**CAR 4:0;O**

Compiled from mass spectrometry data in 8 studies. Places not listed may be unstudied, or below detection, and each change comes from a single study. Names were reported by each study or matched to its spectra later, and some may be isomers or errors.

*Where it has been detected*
  feces (Homo sapiens) [2 studies]
  cecal contents (Mus musculus) [2 studies]
  blood (Homo sapiens) [1 study]
  urine (Homo sapiens) [1 study]
  blood plasma (Homo sapiens) [1 study]
  liver (Mus musculus) [1 study]
  blood plasma (Mus musculus) [1 study]
  portal vein plasma (Mus musculus) [1 study]

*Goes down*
  exclusive enteral nutrition diet vs omnivore diet [stool of healthy adult volunteers]: 12× (n=10)
  vegan diet vs omnivore diet [stool of healthy adult volunteers]: 11× (n=8)
  age 24 months vs birth [feces of infants and young children]: 37× (n=40)